Schizosaccharomyces pombe peg1 (Protein peg1)

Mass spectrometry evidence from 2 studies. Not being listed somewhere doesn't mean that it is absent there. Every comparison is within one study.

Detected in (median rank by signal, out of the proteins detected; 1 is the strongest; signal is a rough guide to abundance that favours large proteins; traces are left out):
- cultured cells: rank 2400 of 3600 (1 study)

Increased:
- phosphate-free medium for 8 h vs before starvation [Schizosaccharomyces pombe whole-cell lysates]: 1.3-fold
- phosphate-free medium for 12 h vs before starvation [Schizosaccharomyces pombe whole-cell lysates]: 1.3-fold